## Caenorhabditis elegans ints-3, SOSS complex subunit A homolog [W6RQY9]

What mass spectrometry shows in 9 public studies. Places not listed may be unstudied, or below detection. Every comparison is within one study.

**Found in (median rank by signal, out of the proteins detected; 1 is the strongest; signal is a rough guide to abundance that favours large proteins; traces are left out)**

  gonad	no. 1800 of 2700 (1 study)
  whole animal	no. 2500 of 5000 (3 studies, 2300 to 2900)
  young adult	no. 2500 of 4900 (1 study)
  whole organism	no. 2700 of 5100 (3 studies, 2100 to 3000)

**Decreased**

  insoluble fraction of lysate from non-synchronized hsp-17 deletion Caenorhabditis elegans heated at 37 °C; added Sip1 vs no added chaperone: 2.6× (n=4)

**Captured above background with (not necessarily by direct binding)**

  antiserum co-immunoprecipitations from lysate of mixed-stage Caenorhabditis elegans worms; Sip1 pull-down vs pre-immune serum control, at 20 °C: 2.3× (n=3)
  antiserum co-immunoprecipitations from lysate of mixed-stage Caenorhabditis elegans worms; Hsp16.2 pull-down vs pre-immune serum control, at 20 °C: 2.3× (n=3)